## Surfeit 4 (SURF4) in Canis lupus

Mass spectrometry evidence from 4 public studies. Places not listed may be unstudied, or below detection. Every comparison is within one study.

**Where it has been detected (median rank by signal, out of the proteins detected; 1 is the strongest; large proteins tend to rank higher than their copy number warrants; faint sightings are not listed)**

• endothelial colony-forming cells: #710 of 7200 (1 study)
• mammary tumor: #530 of 2000 (1 study)

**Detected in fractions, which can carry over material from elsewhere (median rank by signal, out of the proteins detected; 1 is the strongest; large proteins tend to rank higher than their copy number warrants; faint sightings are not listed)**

• jejunum, mucus: #790 of 3500 (1 study)
• duodenum, mucus: #830 of 3300 (1 study)

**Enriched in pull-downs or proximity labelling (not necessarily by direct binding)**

• anti-GFP pull-downs from MDCK-C7 cells expressing tagged human claudins or GFP; claudin 15 pull-down vs GFP alone: 2.3× (n=4)